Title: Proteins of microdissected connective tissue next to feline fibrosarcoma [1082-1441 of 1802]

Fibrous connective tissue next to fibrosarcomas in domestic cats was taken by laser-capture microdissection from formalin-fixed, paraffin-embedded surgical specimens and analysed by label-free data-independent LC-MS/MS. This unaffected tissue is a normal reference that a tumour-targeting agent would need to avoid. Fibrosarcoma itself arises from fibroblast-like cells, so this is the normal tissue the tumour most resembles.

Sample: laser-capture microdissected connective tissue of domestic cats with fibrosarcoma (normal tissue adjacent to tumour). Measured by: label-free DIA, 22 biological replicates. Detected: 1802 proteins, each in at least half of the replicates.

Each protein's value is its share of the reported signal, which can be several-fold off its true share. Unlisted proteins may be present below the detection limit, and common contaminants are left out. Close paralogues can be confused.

Rank,Gene,Accession,Description,Abundance (ppm)
1082,PDHB,M3VY34,Pyruvate dehydrogenase E1 component subunit beta,130
1083,ERH,M3WAD9,Enhancer of rudimentary homolog,130
1084,IFI44,M3XE59,Interferon induced protein 44,130
1085,LYN,M3X677,Tyrosine-protein kinase,130
1086,RPS21,A0A2I2V3D5,40S ribosomal protein S21,130
1087,UPP1,M3WFY7,Uridine phosphorylase 1,130
1088,EIF3D,A0A2I2UQW4,Eukaryotic translation initiation factor 3 subunit D,130
1089,SNX9,M3WE24,Sorting nexin 9,130
1090,ASL,M3W6S1,Argininosuccinate lyase,130
1091,SYNE1,A0A5F5XHF0,Spectrin repeat containing nuclear envelope protein 1,130
1092,CYRIB,A0A337S5W3,CYFIP related Rac1 interactor B,130
1093,ATP6V1B2,A0A2I2V4V3,Vacuolar proton pump subunit B,130
1094,HNRNPUL2,M3WLA8,Heteroous nuclear ribonucleoprotein U like 2,130
1095,ISOC1,M3X1J3,Isochorismatase domain containing 1,130
1096,CTSB,M3WLU0,Cathepsin B,130
1097,SQOR,M3W7Y3,Sulfide quinone oxidoreductase,130
1098,PSMD8,M3VVH1,26S proteasome non-ATPase regulatory subunit 8,130
1099,CCT3,A0A2I2V532,T-complex protein 1 subunit gamma,130
1100,MCAM,M3VVS0,Melanoma cell adhesion molecule,130
1101,SCRN2,A0A5F5XHE0,Secernin 2,130
1102,FAM151B,A0A337S0Q3,Family with sequence similarity 151 member B,130
1103,ILF2,M3W936,Interleukin enhancer binding factor 2,130
1104,HARS1,M3VWD2,"Histidine--tRNA ligase, cytoplasmic",130
1105,DPP3,M3WB74,Dipeptidyl peptidase 3,130
1106,PSMC2,M3VV51,"Proteasome 26S subunit, ATPase 2",130
1107,SNX5,A0A337SWF4,Sorting nexin 5,130
1108,A0A5F5XMM1,A0A5F5XMM1,S-phase kinase-associated protein 1,130
1109,RTN4,M3X9G5,Reticulon,130
1110,TXN,A0A337RU81,Thioredoxin,130
1111,VDAC2,M3X2J1,Voltage dependent anion channel 2,130
1112,A0A337S1I6,A0A337S1I6,Microtubule associated protein 1S,130
1113,RUVBL1,M3WAA5,RuvB-like helicase,130
1114,AP2M1,A0A5F5XG10,AP-2 complex subunit mu,130
1115,LOC101097564,A0A2I2UHR6,Malignant T-cell-amplified sequence,130
1116,PSMC1,A0A2I2UUT8,AAA+ ATPase domain-containing protein,130
1117,SETD7,M3WLW3,[histone H3]-lysine(4) N-methyltransferase,130
1118,BCAP31,M3W1G2,B cell receptor associated protein 31,130
1119,ELOB,A0A337S4P2,Elongin B,130
1120,MTAP,A0A2I2UPB1,S-methyl-5'-thioadenosine phosphorylase,130
1121,NUCB1,M3W064,Nucleobindin 1,130
1122,POSTN,A0A337RY02,Periostin,130
1123,SLC25A13,M3WFT2,Solute carrier family 25 member 13,130
1124,POGLUT3,A0A5F5XD67,Protein O-glucosyltransferase 3,130
1125,SFXN1,A0A337SFG9,Sidoreflexin,130
1126,HSPA12A,A0A337S335,Heat shock protein family A (Hsp70) member 12A,130
1127,SNRPD3,A0A337SKF2,Small nuclear ribonucleoprotein Sm D3,130
1128,KLC1,A0A2I2UNB2,Kinesin light chain,130
1129,ACY1,A0A337SC15,N-acyl-aliphatic-L-amino acid amidohydrolase,130
1130,S100A1,M3XA34,Protein S100,130
1131,PDXK,A0A337RZG8,Pyridoxal kinase,130
1132,FUT8,A0A2I2U0C4,"Alpha-(1,6)-fucosyltransferase",130
1133,PSMD11,M3XA07,"Proteasome 26S subunit, non-ATPase 11",130
1134,A0A5F5XNM3,A0A5F5XNM3,DJ-1/PfpI domain-containing protein,130
1135,SND1,A0A2I2UA05,Staphylococcal nuclease domain-containing protein,130
1136,UBA2,M3X2D9,SUMO-activating enzyme subunit 2,130
1137,LRRC59,M3XFZ1,Leucine rich repeat containing 59,130
1138,PLXNA1,M3VVR9,Plexin A1,130
1139,SMARCB1,M3W1I0,SWI/SNF-related matrix-associated actin-dependent regulator of chromatin subfamily B member 1,130
1140,XPNPEP1,M3W0H6,X-prolyl aminopeptidase 1,130
1141,NDUFS1,M3WWI9,NADH:ubiquinone oxidoreductase core subunit S1,120
1142,MYADM,M3WYP6,Myeloid associated differentiation marker,120
1143,M3WRG5,M3WRG5,Pyruvate kinase,120
1144,PRXL2A,A0A5F5Y4T8,Peroxiredoxin like 2A,120
1145,AIFM1,M3W9M2,Apoptosis inducing factor mitochondria associated 1,120
1146,CSPG4,M3WGW7,Chondroitin sulfate proteoglycan 4,120
1147,PI4K2A,A0A5F5XMY9,Phosphatidylinositol 4-kinase type 2,120
1148,RHOG,M3W0W3,Ras homolog family member G,120
1149,HSP90B1,A0A5F5XWD4,Heat shock protein 90 beta family member 1,120
1150,HNRNPDL,M3VUT2,Heteroous nuclear ribonucleoprotein D like,120
1151,NCSTN,A0A337S9P8,Nicastrin,120
1152,PFN2,A0A337S381,Profilin,120
1153,TPM4,M3WAL8,Tropomyosin 4,120
1154,VPS26A,M3XEG2,"VPS26, retromer complex component A",120
1155,SEC31A,A0A2I2UE80,"SEC31 homolog A, COPII coat complex component",120
1156,CAB39,M3XFH3,Calcium binding protein 39,120
1157,GOT1,M3X6W4,Aspartate aminotransferase,120
1158,CTNND1,A0A337S7Q5,Catenin delta 1,120
1159,ACADVL,A0A337SL36,Acyl-CoA dehydrogenase very long chain,120
1160,RACK1,M3VZL6,Receptor for activated C kinase 1,120
1161,PSMB2,M3XCX1,Proteasome subunit beta,120
1162,AK3,M3X611,"GTP:AMP phosphotransferase AK3, mitochondrial",120
1163,DYNC1H1,A0A5F5XGM1,Dynein cytoplasmic 1 heavy chain 1,120
1164,ABLIM1,A0A5F5XSF9,Actin binding LIM protein 1,120
1165,OAT,M3WJK8,Ornithine aminotransferase,120
1166,NUDT3,M3WMF8,diphosphoinositol-polyphosphate diphosphatase,120
1167,ACTN2,A0A337STP8,Actinin alpha 2,120
1168,PSMD12,M3X366,"Proteasome 26S subunit, non-ATPase 12",120
1169,TXNIP,M3XA24,Thioredoxin interacting protein,120
1170,GCN1,A0A337SQD2,GCN1 activator of EIF2AK4,120
1171,HSPA12B,M3W7M7,Heat shock protein family A (Hsp70) member 12B,120
1172,CCT8,A0A2I2U221,T-complex protein 1 subunit theta,120
1173,PSMD6,M3VV10,"Proteasome 26S subunit, non-ATPase 6",120
1174,ME1,A0A2I2UHG8,Malic enzyme,120
1175,SEC24C,M3WE89,"SEC24 homolog C, COPII coat complex component",120
1176,CCDC22,A0A5F5Y7C4,Coiled-coil domain-containing protein 22,120
1177,SEC13,A0A337S9A5,"SEC13 homolog, nuclear pore and COPII coat complex component",120
1178,ARCN1,A0A337SNU7,Coatomer subunit delta,120
1179,TRIM28,A0A5F5Y6Z4,Tripartite motif containing 28,120
1180,NSFL1C,A0A5F5XIM5,NSFL1 cofactor,120
1181,PPP2CA,A0A2I2V1P8,Serine/threonine-protein phosphatase,120
1182,ATG7,A0A2I2V0Y9,Ubiquitin-like modifier-activating enzyme ATG7,120
1183,TNPO1,A0A337S210,Transportin 1,120
1184,PFKM,M3WJW8,ATP-dependent 6-phosphofructokinase,120
1185,HSD17B10,A0A5F5XEQ1,Hydroxysteroid 17-beta dehydrogenase 10,120
1186,HGH1,M3X5B2,Protein HGH1 homolog,120
1187,DOHH,M3XC43,Deoxyhypusine hydroxylase,120
1188,FLNB,A0A2I2UUW4,Filamin B,120
1189,TUFM,M3VZQ3,Elongation factor Tu,120
1190,G6PD,A0A5F5Y2Y3,Glucose-6-phosphate 1-dehydrogenase,120
1191,A0A5F5XL62,A0A5F5XL62,Uncharacterized protein,120
1192,THBS3,M3W658,Thrombospondin 3,120
1193,AKR7L,M3WA76,Aldo-keto reductase family 7 like (gene/pseudogene),120
1194,MAN2B1,A0A2I2UJS0,Alpha-mannosidase,120
1195,MTHFD1,M3W8F9,"C-1-tetrahydrofolate synthase, cytoplasmic",120
1196,PSMA3,A0A337SD26,Proteasome subunit alpha type,120
1197,NME1,A0A337SIM6,Nucleoside diphosphate kinase,120
1198,A0A2I2UJE2,A0A2I2UJE2,RRM domain-containing protein,120
1199,HIBADH,M3X8B5,3-hydroxyisobutyrate dehydrogenase,120
1200,RPL27,M3WIA8,60S ribosomal protein L27,110
1201,LMNB1,M3VZT0,Lamin B1,110
1202,FAM114A1,M3X4J8,Family with sequence similarity 114 member A1,110
1203,PAICS,A0A2I2U1Y2,PurE domain-containing protein,110
1204,EIF3F,A0A2I2US80,Eukaryotic translation initiation factor 3 subunit F,110
1205,SAMHD1,M3WHZ0,Deoxynucleoside triphosphate triphosphohydrolase SAMHD1,110
1206,SNU13,A0A2I2V580,Ribonucloprotein,110
1207,ATP1B3,M3WX58,Sodium/potassium-transporting ATPase subunit beta,110
1208,SPTA1,A0A337S3L8,"Spectrin alpha, erythrocytic 1",110
1209,OSTF1,M3WZ14,Osteoclast stimulating factor 1,110
1210,RIC8A,A0A5F5XIT8,Synembryn,110
1211,NAGLU,M3WFH8,N-acetyl-alpha-glucosaminidase,110
1212,L3HYPDH,M3XEP5,trans-L-3-hydroxyproline dehydratase,110
1213,RENBP,M3WNP8,N-acylglucosamine 2-epimerase,110
1214,GSS,A0A5F5XM68,Glutathione synthetase,110
1215,CORO1C,A0A2I2U047,Coronin,110
1216,EIF3A,M3WDN7,Eukaryotic translation initiation factor 3 subunit A,110
1217,MATN4,A0A337SJ17,Matrilin 4,110
1218,LZIC,A0A2I2U7R2,Leucine zipper and CTNNBIP1 domain containing,110
1219,SSR3,M3X2V2,Translocon-associated protein subunit gamma,110
1220,RPS16,M3WDU7,Ribosomal protein S16,110
1221,CCAR2,M3W4H2,Cell cycle and apoptosis regulator 2,110
1222,GALK1,A0A337SIE8,Galactokinase 1,110
1223,IVD,A0A5F5XNS9,"Isovaleryl-CoA dehydrogenase, mitochondrial",110
1224,MATR3,A0A2I2UY31,Matrin 3,110
1225,MOGS,M3XE28,Mannosyl-oligosaccharide glucosidase,110
1226,ACADM,M3XEK3,"Medium-chain specific acyl-CoA dehydrogenase, mitochondrial",110
1227,ITGA7,M3WJT5,Integrin subunit alpha 7,110
1228,DNPEP,A0A337S8S9,Aspartyl aminopeptidase,110
1229,CSNK2A1,A0A337SK77,Protein kinase domain-containing protein,110
1230,AMDHD2,A0A5F5XR04,N-acetylglucosamine-6-phosphate deacetylase,110
1231,ARPC1A,M3WLV8,Actin-related protein 2/3 complex subunit,110
1232,UBE2I,M3WVU8,Ubiquitin conjugating enzyme E2 I,110
1233,ACLY,M3VXZ1,ATP-citrate synthase,110
1234,PROC,A0A5F5XC88,Vitamin K-dependent protein C,110
1235,ANK1,A0A2I2U640,Ankyrin 1,110
1236,EIF3G,M3WBC3,Eukaryotic translation initiation factor 3 subunit G,110
1237,SNX17,A0A337SPJ6,Sorting nexin-17,110
1238,TOM1,A0A2I2UP45,Target of myb1 membrane trafficking protein,110
1239,FLII,A0A337RTW3,FLII actin remodeling protein,110
1240,IDH2,M3X0N0,Isocitrate dehydrogenase,110
1241,MYH10,A0A2I2UK71,Myosin heavy chain 10,110
1242,ACTR2,A0A2I2UP96,Actin related protein 2,110
1243,FLOT2,A0A2I2USN6,Flotillin,110
1244,SUN2,M3WQ86,Sad1 and UNC84 domain containing 2,110
1245,SEPTIN9,A0A337S215,Septin 9,110
1246,MYG1,A0A337S6B3,MYG1 exonuclease,110
1247,TOLLIP,A0A337S3H7,Toll interacting protein,110
1248,FERMT3,M3W502,FERM domain containing kindlin 3,110
1249,CD44,A0A337SMK2,CD44 antigen,110
1250,RANBP3,A0A5F5XP37,RAN binding protein 3,100
1251,GSTZ1,A0A2I2UUQ5,maleylacetoacetate isomerase,100
1252,EZR,A0A5F5XN52,Ezrin,100
1253,TNS3,A0A5F5Y0J3,Tensin 3,100
1254,STIP1,A0A337SCL1,Stress induced phosphoprotein 1,100
1255,ADK,A0A2I2U6N3,Adenosine kinase,100
1256,FAP,M3X4T1,Fibroblast activation protein alpha,100
1257,SNX4,A0A5F5Y7H9,Sorting nexin 4,100
1258,USP14,A0A5F5XQG5,Ubiquitin carboxyl-terminal hydrolase,100
1259,UQCRFS1,M3X4Y3,"Cytochrome b-c1 complex subunit Rieske, mitochondrial",100
1260,UQCRC1,M3VXW7,Ubiquinol-cytochrome c reductase core protein 1,100
1261,NUTF2,M3X0F5,Nuclear transport factor 2,100
1262,ARL1,A0A5F5Y2G7,ADP ribosylation factor like GTPase 1,100
1263,PRKACA,M3WWL5,cAMP-dependent protein kinase,100
1264,SYNM,A0A5F5XIK5,Synemin,100
1265,TXNRD1,A0A5F5Y4A1,thioredoxin-disulfide reductase,100
1266,WARS1,M3WCI7,"Tryptophan--tRNA ligase, cytoplasmic",100
1267,BSG,A0A5F5Y008,Basigin,100
1268,SCRIB,M3VVW8,Scribble planar cell polarity protein,100
1269,ERLIN1,M3VV12,ER lipid raft associated 1,100
1270,ACAT2,A0A5F5XZX3,Acetyl-CoA acetyltransferase 2,100
1271,ANK3,M3XEN9,Ankyrin 3,100
1272,TARS1,A0A337SRL7,threonine--tRNA ligase,100
1273,TNFAIP2,M3VY52,TNF alpha induced protein 2,99
1274,NDUFS3,A0A2I2U833,"NADH dehydrogenase [ubiquinone] iron-sulfur protein 3, mitochondrial",99
1275,SARS1,M3WM92,serine--tRNA ligase,99
1276,CARS1,A0A337SE99,cysteine--tRNA ligase,99
1277,ERGIC1,A0A5F5XGF4,Endoplasmic reticulum-Golgi intermediate compartment protein,99
1278,POFUT1,M3WRS8,GDP-fucose protein O-fucosyltransferase 1,99
1279,UAP1L1,M3VUP5,UDP-N-acetylglucosamine pyrophosphorylase 1 like 1,99
1280,COMT,A0A5F5XC40,Catechol-O-methyltransferase,99
1281,PSME1,M3W4B6,Proteasome activator subunit 1,99
1282,C1QTNF3,M3X5U9,C1q and TNF related 3,98
1283,ITGAV,A0A337SXP9,Integrin subunit alpha V,98
1284,PDIA4,M3W9X1,Protein disulfide-isomerase A4,98
1285,RPL3,M3W4R9,Ribosomal protein L3,98
1286,OXSR1,M3WGU7,non-specific serine/threonine protein kinase,98
1287,ALOX15B,A0A5F5XE08,Arachidonate 15-lipoxygenase type B,98
1288,DDX1,A0A337SJN2,ATP-dependent RNA helicase,98
1289,IQGAP2,A0A5F5Y1N3,IQ motif containing GTPase activating protein 2,97
1290,IDH3G,A0A5F5Y4C3,Isocitrate dehydrogenase,97
1291,CHID1,A0A5F5XP59,Chitinase domain containing 1,97
1292,COPB1,M3WF04,Coatomer subunit beta,97
1293,AK2,A0A337SDR5,"Adenylate kinase 2, mitochondrial",96
1294,SCP2,M3WTZ5,Sterol carrier protein 2,96
1295,YKT6,M3WKK4,YKT6 v-SNARE homolog,96
1296,DNM2,A0A2I2V1L1,dynamin GTPase,95
1297,PC,A0A2I2UW96,pyruvate carboxylase,95
1298,ACAD9,M3W9Z3,Acyl-CoA dehydrogenase family member 9,95
1299,QARS1,A0A2I2UCN5,glutamine--tRNA ligase,95
1300,EIF1,A0A2I2UEV3,Eukaryotic translation initiation factor 1,95
1301,AGRN,A0A5F5XLU7,Agrin,95
1302,NUCB2,A0A2I2UTH6,Nucleobindin 2,95
1303,PSMC5,M3W0G3,"Proteasome 26S subunit, ATPase 5",95
1304,CYFIP1,M3WIC1,Cytoplasmic FMR1-interacting protein,94
1305,PIN1,M3WBB6,Peptidyl-prolyl cis-trans isomerase,94
1306,ATP6V1A,M3X6U5,H(+)-transporting two-sector ATPase,94
1307,PAPSS2,A0A2I2V235,3'-phosphoadenosine 5'-phosphosulfate synthase 2,94
1308,QPRT,M3XDM0,Nicotinate-nucleotide pyrophosphorylase [carboxylating],94
1309,NCKAP1,A0A2I2U5X9,NCK associated protein 1,94
1310,TRIP10,M3W3D3,Thyroid hormone receptor interactor 10,94
1311,SNRPD2,M3X0Z8,Small nuclear ribonucleoprotein Sm D2,93
1312,AHSA1,M3VX03,Activator of HSP90 ATPase activity 1,93
1313,ERP44,M3WMZ2,Endoplasmic reticulum protein 44,93
1314,SYNCRIP,M3X0E7,Synaptotagmin binding cytoplasmic RNA interacting protein,93
1315,CSF1R,P13369,Macrophage colony-stimulating factor 1 receptor,93
1316,ARPC5,M3WMY0,Actin-related protein 2/3 complex subunit 5,93
1317,ANP32E,M3WU57,Acidic leucine-rich nuclear phosphoprotein 32 family member,93
1318,RAB18,M3WSV9,Ras-related protein Rab-18,92
1319,A0A5F5XE78,A0A5F5XE78,Nebulin,92
1320,SH3GL1,M3X2S1,"SH3 domain containing GRB2 like 1, endophilin A2",92
1321,ARPC2,M3VYD8,Arp2/3 complex 34 kDa subunit,91
1322,ILF3,M3W314,Interleukin enhancer binding factor 3,91
1323,TMED10,M3VWQ5,Transmembrane p24 trafficking protein 10,91
1324,ETFDH,U5Q9M7,Electron transfer flavoprotein-ubiquinone oxidoreductase,91
1325,NAXE,M3W642,NAD(P)H-hydrate epimerase,91
1326,TNS2,A0A2I2UCC5,Tensin 2,91
1327,S100B,A0A2I2UW07,Protein S100,91
1328,CCDC80,A0A2I2UH67,Coiled-coil domain containing 80,91
1329,STRN,A0A337STU1,Striatin,91
1330,CCT5,M3VZR8,T-complex protein 1 subunit epsilon,91
1331,QSOX1,A0A5F5XIH0,Sulfhydryl oxidase,91
1332,XPOT,M3WGS6,Exportin-T,91
1333,SLC25A3,M3WSY9,"Phosphate carrier protein, mitochondrial",91
1334,LPP,M3W6J3,LIM domain containing preferred translocation partner in lipoma,90
1335,FCSK,M3WBJ3,Fucose kinase,90
1336,RPL24,Q66WF5,Large ribosomal subunit protein eL24,90
1337,NSF,A0A2I2UY90,Vesicle-fusing ATPase,90
1338,DDX3X,M3WY95,RNA helicase,90
1339,CRK,A0A337SBA6,"CRK proto-onco, adaptor protein",90
1340,KHSRP,A0A5F5XRX8,KH-type splicing regulatory protein,90
1341,SLC27A1,A0A5F5XEB2,Solute carrier family 27 member 1,90
1342,CAP1,M3WH00,Adenylyl cyclase-associated protein,90
1343,PPP1R7,M3WDA6,Protein phosphatase 1 regulatory subunit 7,89
1344,UFL1,M3W8F2,E3 UFM1-protein ligase 1,89
1345,CCT4,M3WRA1,T-complex protein 1 subunit delta,89
1346,HSPA9,M3VX55,"Stress-70 protein, mitochondrial",89
1347,EFL1,A0A337SFI6,Elongation factor like GTPase 1,89
1348,EPS15,A0A5F5XD12,Epidermal growth factor receptor pathway substrate 15,89
1349,SRP14,A0A2I2UKX2,Signal recognition particle 14 kDa protein,88
1350,PLEKHA2,M3WUQ2,Pleckstrin homology domain containing A2,88
1351,PRPF19,M3WJ97,Pre-mRNA-processing factor 19,88
1352,ARHGEF1,M3W909,Rho guanine nucleotide exchange factor 1,88
1353,PGM3,M3W4K3,Phosphoacetylglucosamine mutase,88
1354,TIMM13,A0A337SU38,Mitochondrial import inner membrane translocase subunit,88
1355,ARRB1,A0A337SEH7,Arrestin beta 1,87
1356,STX12,M3X2I4,Syntaxin 12,87
1357,EIF5,M3X5W9,Eukaryotic translation initiation factor 5,87
1358,CTNNB1,M3W0E4,Catenin beta 1,87
1359,VWF,A0A337S7R6,von Willebrand factor,87
1360,RPL9,M3WGN1,60S ribosomal protein L9,87
1361,M3WUQ7,M3WUQ7,Aldehyde dehydrogenase,87
1362,BRK1,M3WEQ1,BRICK1 subunit of SCAR/WAVE actin nucleating complex,86
1363,SPTB,M3VZY4,Spectrin beta chain,86
1364,NIBAN2,M3VWQ9,Niban apoptosis regulator 2,86
1365,ADH5,M3W3A3,S-(hydroxymethyl)glutathione dehydrogenase,86
1366,SERBP1,M3VV33,SERPINE1 mRNA binding protein 1,86
1367,SNRPA1,M3WNG7,Small nuclear ribonucleoprotein polypeptide A',85
1368,AGFG1,M3WCN6,ArfGAP with FG repeats 1,85
1369,NIPSNAP2,A0A337RWA0,Nipsnap homolog 2,85
1370,CDC37,M3WBF7,Hsp90 co-chaperone Cdc37,84
1371,GPD2,A0A2I2UGT1,Glycerol-3-phosphate dehydrogenase,84
1372,DAB2,A0A337SQU9,DAB adaptor protein 2,84
1373,AARSD1,A0A2I2UVG8,Alanyl-tRNA synthetase domain containing 1,84
1374,DENND6A,A0A2I2V4J6,DENN domain containing 6A,84
1375,M3W298,M3W298,Septin-type G domain-containing protein,84
1376,MACF1,A0A337SIW3,Microtubule actin crosslinking factor 1,83
1377,GMFB,A0A337S765,Glia maturation factor,83
1378,SMPDL3A,A0A5F5XFM9,Sphingomyelin phosphodiesterase acid like 3A,83
1379,PSMD3,A0A5F5Y3E3,"Proteasome 26S subunit, non-ATPase 3",83
1380,LMAN1,A0A5F5XUR2,"Lectin, mannose binding 1",83
1381,SEC24D,M3W714,"SEC24 homolog D, COPII coat complex component",83
1382,ATP1B1,M3WB86,Sodium/potassium-transporting ATPase subunit beta,83
1383,A0A337SVW6,A0A337SVW6,Annexin,83
1384,GNPDA2,M3X7J4,Glucosamine-6-phosphate isomerase,82
1385,SF3B3,M3WBJ5,Splicing factor 3b subunit 3,82
1386,RPRD1B,M3X7W3,Regulation of nuclear pre-mRNA domain-containing protein,82
1387,TSN,M3X4R2,Translin,82
1388,SRRT,M3W6L9,Arsenite-resistance protein 2,82
1389,GOLGA1,M3W013,Golgin A1,82
1390,TMED2,M3W0X6,Transmembrane p24 trafficking protein 2,82
1391,EXOC2,A0A2I2UJ50,Exocyst complex component 2,82
1392,LOC101095941,A0A5F5XP87,ADP/ATP translocase,81
1393,RCC2,M3WCV0,Regulator of chromosome condensation 2,81
1394,A0A2I2V460,A0A2I2V460,Trans-golgi network protein 2,81
1395,DLD,M3W291,Dihydrolipoyl dehydrogenase,81
1396,M3WIA6,M3WIA6,Amine oxidase,81
1397,VAPA,M3WR51,VAMP associated protein A,81
1398,TUBA5,M3WDV2,Tubulin alpha chain,80
1399,CANX,A0A337S2D3,Calnexin,80
1400,COLGALT1,M3W7U4,Collagen beta(1-O)galactosyltransferase 1,80
1401,CACNA2D1,A0A2I2UTD9,Calcium voltage-gated channel auxiliary subunit alpha2delta 1,80
1402,STAT1,A0A337SVH3,Signal transducer and activator of transcription,80
1403,NDUFA10,A0A5F5Y6F9,"NADH dehydrogenase [ubiquinone] 1 alpha subcomplex subunit 10, mitochondrial",80
1404,VPS25,A0A2I2UFC7,Vacuolar protein-sorting-associated protein 25,80
1405,PDCD6IP,A0A5F5Y1P9,Programmed cell death 6 interacting protein,80
1406,YWHAG,M3VWG1,Tyrosine 3-monooxygenase/tryptophan 5-monooxygenase activation protein gamma,80
1407,NCF4,M3WPA6,Neutrophil cytosolic factor 4,79
1408,EIF3I,M3X6Y9,Eukaryotic translation initiation factor 3 subunit I,79
1409,VWA5A,A0A337SJQ8,von Willebrand factor A domain containing 5A,79
1410,PTPN6,M3W1X6,Tyrosine-protein phosphatase non-receptor type,79
1411,PPM1F,M3XFY0,Mitogen-activated protein kinase,79
1412,FKBP3,M3XFR5,peptidylprolyl isomerase,79
1413,GLA,A0A2I2U1V5,Alpha-galactosidase,79
1414,MPDU1,A0A337SJN0,Mannose-P-dolichol utilization defect 1 protein,77
1415,PGRMC1,M3WUA3,Progesterone receptor membrane component 1,77
1416,EIF3L,M3X955,Eukaryotic translation initiation factor 3 subunit L,77
1417,PYCR3,M3VVW6,Pyrroline-5-carboxylate reductase,77
1418,PSMC4,M3VVV5,"Proteasome 26S subunit, ATPase 4",77
1419,CKAP5,M3X2R7,Cytoskeleton associated protein 5,77
1420,LOC123384082,A0A5F5XSU6,AIG1-type G domain-containing protein,77
1421,TM9SF4,A0A5F5Y0H9,Transmembrane 9 superfamily member,77
1422,COPG1,A0A2I2UWG4,Coatomer subunit gamma,77
1423,ALDH1L1,A0A337RUT4,10-formyltetrahydrofolate dehydrogenase,77
1424,ATP5PB,M3WUE9,ATP synthase subunit b,77
1425,AMPD2,M3WMW8,AMP deaminase,77
1426,ELAVL1,A0A2I2U6H1,ELAV-like protein,77
1427,DERA,A0A5F5XN96,deoxyribose-phosphate aldolase,77
1428,CNP,M3WWG3,"2',3'-cyclic-nucleotide 3'-phosphodiesterase",76
1429,RAB6A,A0A337S9B8,"RAB6A, member RAS onco family",76
1430,PSMD5,M3VWE7,26S proteasome non-ATPase regulatory subunit 5,76
1431,HEBP1,M3WJW0,Heme binding protein 1,76
1432,CCT7,M3WJC5,T-complex protein 1 subunit eta,76
1433,ACAA1,A0A5F5XHF4,Acetyl-CoA acyltransferase 1,76
1434,ABCE1,M3X007,ATP binding cassette subfamily E member 1,76
1435,DDX5,A0A337SAE1,Probable ATP-dependent RNA helicase DDX5,75
1436,ARHGEF2,A0A2I2UM45,Rho guanine nucleotide exchange factor 2,75
1437,MAT2A,M3WG37,S-adenosylmethionine synthase,75
1438,LAMTOR1,M3W3V5,Ragulator complex protein LAMTOR1,75
1439,GART,M3WB84,Trifunctional purine biosynthetic protein adenosine-3,75
1440,EXOC4,M3X5B6,Exocyst complex component Sec8,75
1441,ADAR,A0A5F5XSR8,Adenosine deaminase RNA specific,75